# UGT76E9 – UDP-glycosyltransferase 76E9, Arabidopsis thaliana [Q9LS21]

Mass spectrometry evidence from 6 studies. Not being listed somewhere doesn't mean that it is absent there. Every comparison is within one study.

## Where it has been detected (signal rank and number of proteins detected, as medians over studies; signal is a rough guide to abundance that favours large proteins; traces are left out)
  root | no. 2800 of 6600 (5 studies, 1800 to 4600)

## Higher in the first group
  nitrogen starvation vs control with nitrogen, in Arabidopsis thaliana Col-0 plants: 2.2× (n=4)
  nitrogen starvation vs control with nitrogen, in atg5 knockout, in Arabidopsis thaliana plants: 2.8× (n=4)
  nitrogen starvation vs control with nitrogen, in atg7 knockout, in Arabidopsis thaliana plants: 2× (n=4)
  nitrogen starvation vs control with nitrogen, in atg8 nine-gene mutant, in Arabidopsis thaliana plants: 4.6× (n=4)